# Large ribosomal subunit protein uL30 (RPL7A), Candida albicans [A0A1D8PDL6]

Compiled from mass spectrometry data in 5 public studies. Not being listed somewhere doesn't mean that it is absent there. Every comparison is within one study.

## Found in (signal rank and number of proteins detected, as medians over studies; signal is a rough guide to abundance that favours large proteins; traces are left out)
cultured cells — no. 42 of 3600 (3 studies, 31 to 82)
bone marrow-derived macrophages (Mus musculus with Candida albicans) — no. 190 of 9300 (1 study)

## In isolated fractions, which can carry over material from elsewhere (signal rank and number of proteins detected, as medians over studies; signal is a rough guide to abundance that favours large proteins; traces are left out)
cultured cells, mitochondria — no. 480 of 2000 (1 study)

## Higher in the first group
Candida albicans cells; 60 min copper stress vs before copper, wild type: 1.9× (n=2)

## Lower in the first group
Candida albicans SC5314 cells; Lee medium vs YNB minimal medium: 2× (n=4)